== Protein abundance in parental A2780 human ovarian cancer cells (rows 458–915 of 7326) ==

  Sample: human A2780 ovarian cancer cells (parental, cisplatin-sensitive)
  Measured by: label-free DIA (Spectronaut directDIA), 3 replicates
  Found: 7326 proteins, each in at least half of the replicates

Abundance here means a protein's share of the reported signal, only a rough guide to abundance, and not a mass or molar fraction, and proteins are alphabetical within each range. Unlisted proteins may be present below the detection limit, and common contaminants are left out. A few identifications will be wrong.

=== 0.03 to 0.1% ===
  ACAP2
  ACO2
  ACP1
  ACTR3
  ACTR3B
  ADH5
  ADRM1
  ALDH2
  AP2A1
  ARPC3
  ARPC4
  ARPC5
  ATP5F1C
  ATP5F1D
  ATP5MG
  ATP6V1A
  BANF1
  BUB3
  BZW1
  CAD
  CALU
  CBX3
  CCAR1
  CDC37
  CNN2
  COPB1
  COPB2
  COX5B
  COX6B1
  CRABP2
  CTBP2
  CTPS1
  CTTN
  DBN1
  DDOST
  DDX21
  DDX6
  DHX15
  DLAT
  DNAJA2
  DPYSL2
  DYNLRB1
  ECH1
  EDF1
  EIF1
  EIF3B
  EIF3E
  EIF3F
  EIF3G
  EIF3K
  EIF4A3
  EIF4E
  EIF6
  ELOB
  ERO1A
  FBL
  FDPS
  FH
  FKBP3
  FSCN1
  GCN1
  GLOD4
  GLRX3
  GLUD1
  GNPNAT1
  GRPEL1
  H2AZ1/H2AZ2
  HCFC1
  HDGF
  HDLBP
  HINT1
  HMGA1
  HMGA2
  HNRNPH3
  HSP90AB4P
  HYOU1
  IDH2
  IGF2BP3
  IPO4
  LMNB2
  LONP1
  LRRK1
  LSM3
  LYPLA1
  MAGOHB
  MAPRE1
  MCM4
  MCM6
  MCM7
  MEST
  MON2
  MYDGF
  MYG1
  MYH9
  MYL6B
  NAA15
  NAMPT
  NANS
  NAP1L4
  NCOA1
  NDUFS1
  NDUFS3
  NPEPPS
  OLA1
  PABPN1
  PARP14
  PCM1
  PCNP
  PDCD5
  PDCD6IP
  PFAS
  PFN2
  PLD3
  PPP2CB
  PSAP
  PSMA2
  PSMB2
  PSMB3
  PSMB4
  PSMB5
  PSMC1
  PSMC2
  PSMC3
  PSMC6
  PSMD11
  PSMD2
  PSPC1
  PTBP3
  PTMS
  PTPA
  PUM2
  PYGB
  RAB11A
  RAB7A
  RAD23B
  RARS1
  RBM14
  RBM15
  RBM4B
  RCC1
  RCN1
  RCOR1
  RNPEP
  RPL18A
  RPL37A
  RPL38
  RPS15
  RPS29
  RTKN
  S100A13
  SAFB
  SDHB
  SEC23A
  SERBP1
  SF1
  SF3B2
  SF3B6
  SFXN1
  SGTA
  SMTN
  SND1
  SNRPA
  SNRPA1
  SNRPD1
  SNRPE
  SOD1
  SORD
  SRM
  SRP14
  SRRT
  SSBP1
  STRAP
  SUMO1
  SUMO2
  TARDBP
  TBCB
  TCERG1
  THRAP3
  TIA1
  TLN1
  TRA2B
  TRMT2A
  TUBB3
  TUBB6
  U2AF1
  UBA2
  UBAP2L
  UBE2K
  UBE2L3
  UCHL1
  UFM1
  UGDH
  UQCRC1
  UQCRC2
  UQCRFS1
  USO1
  USP14
  USP5
  VAT1
  VDAC2
  VPS11
  WDR77
  XPO1
  YWHAH

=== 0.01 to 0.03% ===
  AASDHPPT
  ABCE1
  ACADM
  ACAT1
  ACTN4
  ADSL
  ADSS2
  AIFM1
  AIMP1
  AIMP2
  AKR1A1
  ALDH18A1
  ALDH1B1
  ANXA11
  ANXA2
  ANXA7
  AP2M1
  ARL3
  ATP1A1
  ATP5F1E/ATP5F1EP2
  ATP5IF1
  ATP5ME
  ATXN10
  BAG6
  BAX
  BCAT1
  BLMH
  BLVRB
  BSG
  BZW2
  CALD1
  CAPRIN1
  CAPZA2
  CARM1
  CASP3
  CBFB
  CBX5
  CCAR2
  CDC123
  CDV3
  CFL2
  CHD4
  CHORDC1
  CLIC4
  CMBL
  CMPK1
  CNDP2
  COLGALT1
  COPG1
  COPG2
  COX4I1
  CPSF6
  CRYZ
  CSDE1
  CSNK2B
  CSTF2
  CYCS
  CYFIP1
  DBI
  DCPS
  DCTPP1
  DDB1
  DDX1
  DDX42
  DDX46
  DEK
  DLD
  DLST
  DNAJA1
  DNAJB1
  DNM2
  DNPH1
  DRG1
  DSTN
  ECHS1
  EEF1E1
  EIF2S2
  EIF3I
  EIF3L
  EIF5
  EIF5B
  ELOC
  EMG1
  ERAP1
  ERH
  ERP44
  EWSR1
  FANCB
  FARSA
  FARSB
  FEN1
  FERMT2
  FKBP1A
  FKBP2
  FKBP5
  FXR1
  G3BP2
  G6PD
  GALNT2
  GDI1
  GEMIN4
  GNB1
  GNS
  GSPT1
  GTF2I
  H3-7
  HADHA
  HADHB
  HARS1
  HAT1
  HDGFL2
  HEATR1
  HEBP1
  HIBCH
  HMGB2
  HNRNPUL2
  HPRT1
  IDE
  IDH1
  IGF2BP2
  INA
  IPO9
  ITGAV
  ITGB1
  JPT1
  KARS1
  KIF5B
  KPNA1
  KPNA6
  LARS1
  LSM2
  LSM8
  LUC7L2
  MAD2L1
  MANF
  MARCKSL1
  MAT2B
  ME2
  MRPL17
  MSH6
  MT-CO2
  MTPN
  MTREX
  MYL12B/MYL12A
  NAXE
  NIT2
  NOP58
  NQO1
  NSF
  NSFL1C
  NTMT1
  NUP50
  NUP93
  OXSR1
  PAFAH1B1
  PCBD1
  PDCD10
  PDCD6
  PDHB
  PFDN5
  PFKM
  PGLS
  PGP
  PHYHIP
  PLOD1
  PLS3
  PNP
  PPA2
  PPAT
  PPIH
  PPME1
  PQBP1
  PREP
  PRPF8
  PRPS1
  PRPS2
  PSMB1
  PSMB7
  PSMB9
  PSMD1
  PSMD12
  PSMD13
  PSMD4
  PSMD5
  PSMD6
  PSMD7
  PSMD9
  PSME3
  PYGL
  QARS1
  RAB8A
  RAC1
  RAD23A
  RBM25
  RBM3
  RFC2
  RNPS1
  RPA1
  RPA3
  RPL39/RPL39P5
  RPN1
  RPRD1B
  RPS27
  RRM1
  RSL1D1
  S100A11
  SAE1
  SAFB2
  SAP18
  SARS1
  SCCPDH
  SEC13
  SEC31A
  SEPTIN9
  SERPINB6
  SF3A1
  SF3A3
  SH3GL1
  SINHCAF
  SIX5
  SLC1A5
  SLC25A4
  SLC3A2
  SNRNP200
  SNRNP40
  SNRPF
  SNX3
  SRRM1
  SSR4
  STK26
  STRBP
  SUCLG1
  SYNCRIP
  TAGLN
  TCEA1
  TFG
  TNPO1
  TOMM22
  TPM1
  TPP2
  TUBA1C
  TUBA3C/TUBA3D
  TYMS
  U2SURP
  UBE2M
  UFD1
  USP39
  USP7
  VBP1
  VPS29
  VPS35
  WASHC5
  ZC3HAV1L
  ZYX